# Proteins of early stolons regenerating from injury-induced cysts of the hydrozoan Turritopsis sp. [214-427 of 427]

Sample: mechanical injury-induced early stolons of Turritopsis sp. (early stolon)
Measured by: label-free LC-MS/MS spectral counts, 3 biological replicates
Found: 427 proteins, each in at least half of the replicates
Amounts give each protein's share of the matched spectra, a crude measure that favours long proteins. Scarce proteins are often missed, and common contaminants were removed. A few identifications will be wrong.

Malate dehydrogenase, mitochondrial (MDH2) [T2MGF7] from Hydra vulgaris: 0.11%; Nucleoid-associated protein HU-alpha (hupA) [A0ACC7RCK1] from Vibrio campbellii: 0.11%; Small ribosomal subunit protein uS2 (rpsB) [A0A395U482] from Vibrio cholerae: 0.11%; Periplasmic nitrate reductase subunit alpha (napA) [A0ACC7R8W8] from Vibrio campbellii: 0.11%; ADP-ribosylation factor-like protein 8B (ARL8B) [T2M504] from Hydra vulgaris: 0.11%; Cytoplasmic dynein 1 heavy chain 1 (DYNC1H1) [Q14204] from Homo sapiens: 0.11%; rRNA 2'-O-methyltransferase fibrillarin (FBL) [T2MG49] from Hydra vulgaris: 0.11%; methylmalonate-semialdehyde dehydrogenase (CoA acylating) (ALDH6A1) [T2ME72] from Hydra vulgaris: 0.11%; calcium/calmodulin-dependent protein kinase (LOC100200906) [A0ABM4D1Z1] from Hydra vulgaris: 0.11%; Lipase (HB761_20130) [A0AAE9SMN4] from Vibrio campbellii: 0.1%.
phosphoenolpyruvate carboxykinase (GTP) (PCK2) [T2MC88] from Hydra vulgaris: 0.1%; Gamma-coat protein (COPG) [T2M2P0] from Hydra vulgaris: 0.1%; Uncharacterized protein LOC100206998 isoform X3 (LOC100206998) [A0ABM4D2G1] from Hydra vulgaris: 0.1%; Nucleoside diphosphate kinase (LOC100202324) [A0ABM4CTK8] from Hydra vulgaris: 0.1%; Ras-related protein Rab-38 (RAB38) [P57729] from Homo sapiens: 0.1%; Dolichyl-diphosphooligosaccharide--protein glycosyltransferase 48 kDa subunit (LOC100204358) [A0ABM4C2U3] from Hydra vulgaris: 0.1%; medium-chain acyl-CoA dehydrogenase (ACADM) [T2MH23] from Hydra vulgaris: 0.1%; 60S ribosomal protein L32 (RPL32) [T2ME37] from Hydra vulgaris: 0.1%; Calpain-5 (CAPN5) [T2MIT4] from Hydra vulgaris: 0.1%; Aspartate--tRNA ligase, cytoplasmic (DARS) [T2MHE8] from Hydra vulgaris: 0.1%.
cAMP-dependent protein kinase (PRKACA) [T2MGS3] from Hydra vulgaris: 0.097%; Staphylococcal nuclease domain-containing protein 1 (LOC100212724) [A0ABM4D1U5] from Hydra vulgaris: 0.097%; HU family DNA-binding protein (REH74_009150) [A0ACC7R9F1] from Vibrio campbellii: 0.096%; Actin-related protein 2/3 complex subunit 4 (LOC136092479) [A0ABM4DQH8] from Hydra vulgaris: 0.095%; small monomeric GTPase (RAB5C) [T2MEV6] from Hydra vulgaris: 0.094%; Serine/threonine-protein phosphatase (EGW08_018999) [A0A3S1H6J6] from Elysia chlorotica: 0.094%; Nematogalectin B (LOC100212904) [E0D8Q4] from Hydra vulgaris: 0.093%; Large ribosomal subunit protein eL38 (RPL38) [T2ME20] from Hydra vulgaris: 0.093%; 26S proteasome regulatory subunit 8 (PSMC5) [T2MEB6] from Hydra vulgaris: 0.093%; RuvB-like helicase (RUVBL2) [T2M2P5] from Hydra vulgaris: 0.093%.
Dynein light chain 1, cytoplasmic (DYNLL1) [P63167] from Homo sapiens: 0.093%; Sorting nexin-3 (LOC100207629) [A0ABM4BI67] from Hydra vulgaris: 0.093%; 26S proteasome non-ATPase regulatory subunit 1 (PSMD1) [T2M6Z7] from Hydra vulgaris: 0.093%; Transmembrane 9 superfamily member (LOC100205236) [A0ABM4D2I1] from Hydra vulgaris: 0.093%; Fructose-bisphosphate aldolase (fbaA) [A0A0A3EKR5] from Vibrio campbellii: 0.093%; Elongation factor Ts (tsf) [A0AAQ2XZV3] from Vibrio campbellii: 0.093%; Alpha-actinin-1 (ACTN1) [P12814] from Homo sapiens: 0.091%; Peroxiredoxin-6 (PRDX6) [P30041] from Homo sapiens: 0.091%; Transcription factor BTF3 (BTF3L4) [T2M7H4] from Hydra vulgaris: 0.088%; Adenylate kinase (LOC100213966) [A0ABM4BTB0] from Hydra vulgaris: 0.088%.
Ubiquitin-conjugating enzyme E2 D2 (UBE2D2) [T2MEM2] from Hydra vulgaris: 0.088%; NADH dehydrogenase [ubiquinone] iron-sulfur protein 8, mitochondrial (NDUFS8) [T2MIX5] from Hydra vulgaris: 0.088%; ABC transporter substrate-binding protein (REH74_003460) [A0ACC7R5Z5] from Vibrio campbellii: 0.088%; GTPase KRas (KRAS) [P01116] from Homo sapiens: 0.087%; 50S ribosomal protein L22 (rplV) [A0ACC7R2N9] from Vibrio campbellii: 0.087%; F0F1 ATP synthase subunit B (atpF) [A0ACC7RH60] from Vibrio campbellii: 0.087%; 30S ribosomal protein S12 (rpsL) [A0ACC7R7H8] from Vibrio campbellii: 0.087%; Stress-70 protein, mitochondrial (HSPA9) [P38646] from Homo sapiens: 0.083%; Unconventional myosin-Ie isoform X2 (LOC100211911) [A0ABM4DE29] from Hydra vulgaris: 0.081%; Ras-related GTP-binding protein C (RRAGC) [Q9HB90] from Homo sapiens: 0.081%.
Dolichyl-diphosphooligosaccharide--protein glycosyltransferase subunit STT3A (LOC100202029) [A0ABM4BTS4] from Hydra vulgaris: 0.081%; Ribosomal protein S6 kinase (RSK) [E9AI11] from Hydra vulgaris: 0.081%; Glycine cleavage system P protein (GLDC) [T2MG37] from Hydra vulgaris: 0.081%; Large ribosomal subunit protein eL24 (RPL24) [T2MDV2] from Hydra vulgaris: 0.08%; ADP-forming succinate--CoA ligase subunit beta (sucC) [A0ACC7RBP3] from Vibrio campbellii: 0.08%; Coatomer subunit delta (ARCN1) [T2MG56] from Hydra vulgaris: 0.08%; Coatomer subunit beta (COPB1) [T2MFQ3] from Hydra vulgaris: 0.08%; Serine/threonine-protein kinase Sgk3 (SGK3) [T2M8E7] from Hydra vulgaris: 0.08%; Dickkopf-related protein 3 (LOC100209325) [A0ABM4D2E8] from Hydra vulgaris: 0.08%; RNA chaperone Hfq (hfq) [A0ACC7R8L2] from Vibrio campbellii: 0.079%.
cGMP-dependent protein kinase (PRKG1) [T2MDD6] from Hydra vulgaris: 0.079%; ATP synthase subunit beta, mitochondrial (ATP2) [P00830] from Saccharomyces cerevisiae: 0.079%; OmpA family protein (PUN50_20905) [A0AAQ3B326] from Vibrio campbellii: 0.079%; AP-2 complex subunit mu (AP2M1) [T2M870] from Hydra vulgaris: 0.079%; 6,7-dimethyl-8-ribityllumazine synthase (ribH) [A0ACC7RHZ8] from Vibrio campbellii: 0.079%; Aldehyde dehydrogenase (HB761_15205) [A0AAE9SKK2] from Vibrio campbellii: 0.079%; 50S ribosomal protein L27 (rpmA) [A0ACC7R6T5] from Vibrio campbellii: 0.078%; Rho-related GTP-binding protein RhoB (RHOB) [P62745] from Homo sapiens: 0.077%; Heat shock protein HSP 90-beta (HSP90AB1) [P08238] from Homo sapiens: 0.075%; 30S ribosomal protein S14 (rpsN) [A0ACC7R310] from Vibrio campbellii: 0.075%.
Proteasome subunit alpha type (PSMA1) [T2MGH4] from Hydra vulgaris: 0.075%; Calcium-transporting ATPase (LOC100209323) [A0ABM4D8I4] from Hydra vulgaris: 0.075%; Guanine nucleotide-binding protein G(s) subunit alpha (LOC100192291) [A0ABM4DN86] from Hydra vulgaris: 0.075%; Cystathionine beta-synthase (CBS) [T2MGI5] from Hydra vulgaris: 0.075%; Large ribosomal subunit protein uL13 (RPL13A) [T2MFW4] from Hydra vulgaris: 0.075%; Clathrin heavy chain 1 (CLTC) [Q00610] from Homo sapiens: 0.075%; NADH dehydrogenase [ubiquinone] flavoprotein 1, mitochondrial (NDUFV1) [P49821] from Homo sapiens: 0.075%; Ubiquitin-conjugating enzyme E2 L3 (UBE2L3) [P68036] from Homo sapiens: 0.075%; 30S ribosomal protein S6 (rpsF) [A0ACC7R6D1] from Vibrio campbellii: 0.075%; Pre-mRNA-processing factor 19 (PRPF19) [T2M3D3] from Hydra vulgaris: 0.075%.
26S proteasome non-ATPase regulatory subunit 2 (PSMD2) [T2MDL8] from Hydra vulgaris: 0.075%; Heterogeneous nuclear ribonucleoprotein K isoform X3 (LOC100203240) [A0ABM4D9E7] from Hydra vulgaris: 0.075%; Small ribosomal subunit protein uS5 (RPS2) [P15880] from Homo sapiens: 0.074%; NADH-ubiquinone oxidoreductase 75 kDa subunit, mitochondrial (LOC100213479) [A0ABM4CXV0] from Hydra vulgaris: 0.074%; 50S ribosomal protein L19 (rplS) [A0ACC7RG99] from Vibrio campbellii: 0.074%; Ubiquitin-conjugating enzyme E2 N (UBE2N) [P61088] from Homo sapiens: 0.069%; Peptidyl-prolyl cis-trans isomerase (LOC100198023) [A0ABM4DEC9] from Hydra vulgaris: 0.069%; 60S ribosomal protein L36a (RPL36A) [T2MEC8] from Hydra vulgaris: 0.069%; Endothelial differentiation-related factor 1 (EDF1) [T2MIV7] from Hydra vulgaris: 0.069%; Pyruvate dehydrogenase E1 component subunit beta (PDHB) [T2MGK8] from Hydra vulgaris: 0.068%.
H(+)-transporting two-sector ATPase (EGW08_017943) [A0A433SY97] from Elysia chlorotica: 0.068%; 26S protease regulatory subunit 6A (PSMC3) [T2MH90] from Hydra vulgaris: 0.067%; dolichyl-diphosphooligosaccharide--protein glycotransferase (STT3B) [T2M9F1] from Hydra vulgaris: 0.067%; Transportin-1 (TNPO1) [Q92973] from Homo sapiens: 0.067%; Septin-1 isoform X2 (LOC100213958) [A0ABM4CPS4] from Hydra vulgaris: 0.067%; Ras GTPase-activating-like protein IQGAP1 isoform X1 (LOC100200912) [A0ABM4DAE6] from Hydra vulgaris: 0.067%; Transmembrane emp24 domain-containing protein (TMED2) [T2MCI6] from Hydra vulgaris: 0.067%; 26S proteasome regulatory subunit 4 isoform X2 (LOC100209561) [A0ABM4CHY0] from Hydra vulgaris: 0.067%; glycine hydroxymethyltransferase (LOC100198722) [A0ABM4CX20] from Hydra vulgaris: 0.067%; RNA helicase (EIF4A3) [T2MGD8] from Hydra vulgaris: 0.067%.
26S proteasome non-ATPase regulatory subunit 11 (PSMD11) [T2MJW4] from Hydra vulgaris: 0.067%; RAS related GTP-binding protein RAB10 (LOC100214064) [A0S5V6] from Hydra vulgaris: 0.067%; T-complex protein 1 subunit zeta (CCT6A) [T2MFY4] from Hydra vulgaris: 0.067%; Aldehyde-alcohol dehydrogenase (adhE) [A0AAQ3B0T2] from Vibrio campbellii: 0.066%; Bifunctional aminoacyl-tRNA synthetase (EPRS) [T2MHA2] from Hydra vulgaris: 0.066%; T-complex protein 1 subunit delta (CCT4) [T2MFW8] from Hydra vulgaris: 0.066%; 2-oxoglutarate dehydrogenase complex dihydrolipoyllysine-residue succinyltransferase (odhB) [A0ACC7R9Y7] from Vibrio campbellii: 0.066%; fumarate hydratase (LOC100204298) [A0ABM4CHW5] from Hydra vulgaris: 0.066%; Uncharacterized protein (REH74_002890) [A0ACC7R833] from Vibrio campbellii: 0.066%; methylmalonyl-CoA mutase (LOC100209405) [A0ABM4CYY8] from Hydra vulgaris: 0.066%.
50S ribosomal protein L16 (rplP) [A0ACC7R509] from Vibrio campbellii: 0.066%; 50S ribosomal protein L14 (rplN) [A0ACC7R7Y6] from Vibrio campbellii: 0.066%; RNA helicase (Cnvas1) [Q9GV13] from Hydra vulgaris: 0.066%; Actin, cytoplasmic 1 (ACTB) [P60709] from Homo sapiens: 0.066%; ADP-ribosylation factor 6 (ARF6) [P62330] from Homo sapiens: 0.066%; Nucleolar protein 58 (EGW08_001058) [A0A433UBC8] from Elysia chlorotica: 0.066%; protein-synthesizing GTPase (EIF2S3) [T2MGF2] from Hydra vulgaris: 0.066%; Porin (HB761_16405) [A0AAE9N2M4] from Vibrio campbellii: 0.065%; Proteasome subunit alpha type (PSMA8) [T2M919] from Hydra vulgaris: 0.062%; T-complex protein 1 subunit beta (EGW08_004686) [A0A3S1CAN8] from Elysia chlorotica: 0.062%.
50S ribosomal protein L29 (rpmC) [A0ACC7R6Z0] from Vibrio campbellii: 0.062%; Mitochondrial carnitine/acylcarnitine carrier protein (SLC25A20) [T2MIJ9] from Hydra vulgaris: 0.062%; Muscle-specific protein 300 kDa-like (LOC136088446) [A0ABM4D1W2] from Hydra vulgaris: 0.062%; Golgin subfamily B member 1 (LOC100201149) [A0ABM4BR20] from Hydra vulgaris: 0.061%; Adenylate kinase (adk) [A0ACC7R527] from Vibrio campbellii: 0.061%; Small ribosomal subunit protein uS17 (RPS11) [P62280] from Homo sapiens: 0.061%; Proliferation-associated protein 2G4 isoform X3 (LOC100204981) [A0ABM4C2A4] from Hydra vulgaris: 0.061%; 30S ribosomal protein S21 (rpsU) [A0ACC7RAL3] from Vibrio campbellii: 0.061%; T-complex protein 1 subunit theta (LOC100201609) [A0ABM4BLW5] from Hydra vulgaris: 0.061%; Neutrophil defensin 3 (DEFA3) [P59666] from Homo sapiens: 0.06%.
10-formyltetrahydrofolate dehydrogenase (LOC100213799) [A0ABM4DI88] from Hydra vulgaris: 0.054%; DNA sliding clamp PCNA (PCNA) [T2MHJ2] from Hydra vulgaris: 0.054%; Vacuolar protein sorting-associated protein 29 (VPS29) [T2M486] from Hydra vulgaris: 0.054%; Regulator of nonsense transcripts 1 (UPF1) [T2M7P2] from Hydra vulgaris: 0.054%; Proteasome subunit alpha type-3 (PSMA3) [P25788] from Homo sapiens: 0.054%; Fructose-1,6-bisphosphatase isozyme 2 (FBP1) [T2MGN9] from Hydra vulgaris: 0.054%; 26S proteasome regulatory subunit 6B (PSMC4) [P43686] from Homo sapiens: 0.054%; Sorting nexin (LOC100205037) [A0ABM4CJ18] from Hydra vulgaris: 0.054%; 116 kDa U5 small nuclear ribonucleoprotein component (EFTUD2) [T2MDI8] from Hydra vulgaris: 0.054%; Splicing factor U2AF subunit (U2AF2) [T2MG04] from Hydra vulgaris: 0.054%.
Adenosylhomocysteinase (AHCYL2) [T2M7H2] from Hydra vulgaris: 0.054%; DNA-binding protein (HB761_01935) [A0A0A3EQ28] from Vibrio campbellii: 0.053%; 50S ribosomal protein L32 (rpmF) [A0ACC7RC30] from Vibrio campbellii: 0.053%; Arylsulfatase (REH74_004100) [A0ACC7R4L6] from Vibrio campbellii: 0.053%; Acyl-coenzyme A oxidase (LOC100209158) [A0ABM4BIC9] from Hydra vulgaris: 0.053%; Nucleolar protein 56 (NOP56) [O00567] from Homo sapiens: 0.053%; S-phase kinase-associated protein 1 (SKP1) [T2MEW4] from Hydra vulgaris: 0.053%; Obg-like ATPase 1 (LOC100214336) [A0ABM4C4Y5] from Hydra vulgaris: 0.053%; Stomatin-like protein 2 (STOML2) [T2M338] from Hydra vulgaris: 0.053%; Aminopeptidase (ERAP1) [T2M4D3] from Hydra vulgaris: 0.053%.
V-type proton ATPase subunit D (ATP6V1D) [Q9Y5K8] from Homo sapiens: 0.053%; Coatomer subunit beta (COPB1) [P53618] from Homo sapiens: 0.053%; 26S proteasome regulatory subunit 7 (EGW08_008528) [A0A433TQ85] from Elysia chlorotica: 0.053%; Propionyl-CoA carboxylase alpha chain, mitochondrial (PCCA) [T2MHX5] from Hydra vulgaris: 0.053%; Acyl-coenzyme A oxidase (LOC100202148) [A0ABM4C2M5] from Hydra vulgaris: 0.053%; 30S ribosomal protein S8 (rpsH) [A0ACC7R3C9] from Vibrio campbellii: 0.052%; Pyruvate dehydrogenase E1 component (BC353_07445) [A0A395TBX2] from Vibrio cholerae: 0.052%; Succinate dehydrogenase [ubiquinone] iron-sulfur subunit, mitochondrial (SDHB) [T2MGM1] from Hydra vulgaris: 0.052%; Vacuolar protein sorting-associated protein 35 (VPS35) [T2M7J1] from Hydra vulgaris: 0.052%; Enolase (LOC100215404) [A0ABM4DLG0] from Hydra vulgaris: 0.052%.
50S ribosomal protein L15 (rplO) [A0ACC7R3L9] from Vibrio campbellii: 0.052%; Chemotaxis protein CheW (REH74_018920) [A0ACC7RDC2] from Vibrio campbellii: 0.048%; Core histone macro-H2A.1 (H2AFY) [T2MHP1] from Hydra vulgaris: 0.048%; Mitogen-activated protein kinase (MAPK1) [T2MFY0] from Hydra vulgaris: 0.048%; Ran GTPase-activating protein 1 isoform X4 (LOC100214528) [A0ABM4D3X0] from Hydra vulgaris: 0.048%; Large ribosomal subunit protein eL28 (RPL28) [T2MG81] from Hydra vulgaris: 0.048%; Eukaryotic peptide chain release factor subunit 1 (ETF1) [P62495] from Homo sapiens: 0.048%; Costars domain-containing protein (EGW08_003792) [A0A433U3S3] from Elysia chlorotica: 0.048%; Nascent polypeptide-associated complex subunit alpha (NACA) [T2MD10] from Hydra vulgaris: 0.048%; Uncharacterized protein LOC100200141 (LOC100200141) [A0ABM4BJ30] from Hydra vulgaris: 0.04%.
histone deacetylase (HDAC2) [T2M8M1] from Hydra vulgaris: 0.04%; Eukaryotic peptide chain release factor subunit 1-3 (ERF1-3) [P35614] from Arabidopsis thaliana: 0.04%; FKBP-type peptidyl-prolyl cis-trans isomerase (fkpA) [A0ACC7R728] from Vibrio campbellii: 0.04%; ABC transporter substrate-binding protein (REH74_017985) [A0ACC7RBS7] from Vibrio campbellii: 0.04%; 50S ribosomal protein L28 (rpmB) [A0ACC7R7R3] from Vibrio campbellii: 0.04%; Septin-7 isoform X4 (LOC100209354) [A0ABM4DNA7] from Hydra vulgaris: 0.04%; Clathrin heavy chain linker core motif domain-containing protein (EGW08_001580) [A0A433UA41] from Elysia chlorotica: 0.04%; Ras-related GTP-binding protein A (RRAGA) [Q7L523] from Homo sapiens: 0.04%; OmpA family protein (HB761_21655) [A0AAE9N2C9] from Vibrio campbellii: 0.04%; Superoxide dismutase (sodB) [A0ABY5I7K6] from Vibrio campbellii: 0.04%.
Integration host factor subunit beta (ihfB) [A0ACC7R9J0] from Vibrio campbellii: 0.04%; NADH-quinone oxidoreductase subunit B-like (LOC136090331) [A0ABM4DER0] from Hydra vulgaris: 0.04%; RuvB-like helicase (LOC100202153) [A0ABM4C7Q9] from Hydra vulgaris: 0.04%; MipA/OmpV family protein (HB761_23950) [A0AAE9SQC9] from Vibrio campbellii: 0.04%; Large ribosomal subunit protein bL12 (rplL) [A0AAQ2XYM9] from Vibrio campbellii: 0.04%; ethanolamine-phosphate cytidylyltransferase (PCYT2) [T2M6B6] from Hydra vulgaris: 0.04%; ATP synthase subunit gamma (LOC100209701) [A0ABM4DGS1] from Hydra vulgaris: 0.04%; small monomeric GTPase (RAB4B) [T2MEV0] from Hydra vulgaris: 0.04%; Transcription termination factor Rho (rho) [A0ACC7R826] from Vibrio campbellii: 0.04%; small monomeric GTPase (SAR1B) [T2M2Z2] from Hydra vulgaris: 0.04%.
Alkylglycerone-phosphate synthase (LOC100198088) [A0ABM4B6N0] from Hydra vulgaris: 0.04%; Phosphoglycerate kinase (pgk) [A0AAE9SJV2] from Vibrio campbellii: 0.04%; Small nuclear ribonucleoprotein Sm D3 (SNRPD3) [T2MEM3] from Hydra vulgaris: 0.04%; U5 small nuclear ribonucleoprotein 200 kDa helicase (EGW08_005773) [A0A3S1AA11] from Elysia chlorotica: 0.04%; Isoleucine--tRNA ligase, cytoplasmic (IARS) [T2MFV4] from Hydra vulgaris: 0.04%; non-specific serine/threonine protein kinase (LOC100205313) [A0ABM4B521] from Hydra vulgaris: 0.04%; Splicing factor 3B subunit 3 (SF3B3) [T2MD09] from Hydra vulgaris: 0.04%; 26S proteasome non-ATPase regulatory subunit 7 (PSMD7) [P51665] from Homo sapiens: 0.04%; Trigger factor (tig) [A0AAE9SL65] from Vibrio campbellii: 0.04%; Pyruvate kinase (pykF) [A0A2I8X9H2] from Vibrio campbellii: 0.04%.
Deoxyribose-phosphate aldolase (deoC) [A0ACC7R3K0] from Vibrio campbellii: 0.04%; 30S ribosomal protein S20 (rpsT) [A0ACC7R715] from Vibrio campbellii: 0.04%; NAD(P) transhydrogenase subunit alpha (HB762_17020) [A0ABY5IH97] from Vibrio campbellii: 0.04%; Heterogeneous nuclear ribonucleoprotein A1 (HNRNPA1) [T2MGN4] from Hydra vulgaris: 0.04%; Heat shock 70 kDa protein (HSP70.1) [Q05944] from Hydra vulgaris: 0.04%; Sarcosine dehydrogenase, mitochondrial (LOC100197405) [A0ABM4BDH3] from Hydra vulgaris: 0.04%; Small ribosomal subunit protein bS16 (rpsP) [A0A085QLE1] from Vibrio cholerae: 0.04%; Integrin-linked protein kinase (LOC100210366) [A0ABM4CZX6] from Hydra vulgaris: 0.04%; Ras-related protein Rab6 isoform X2 (LOC100209694) [A0ABM4B8K0] from Hydra vulgaris: 0.04%; Erythrocyte band 7 integral membrane protein (STOM) [T2MFZ7] from Hydra vulgaris: 0.04%.
Translocon-associated protein subunit alpha (SSR1) [T2MG75] from Hydra vulgaris: 0.04%; UDP-glucose:glycoprotein glucosyltransferase 1 (UGGT1) [T2M4D8] from Hydra vulgaris: 0.04%; PTS glucose transporter subunit IIA (crr) [A0ACC7R6X6] from Vibrio campbellii: 0.04%; Gelsolin-like protein 2 isoform X2 (LOC100198022) [A0ABM4BH37] from Hydra vulgaris: 0.04%.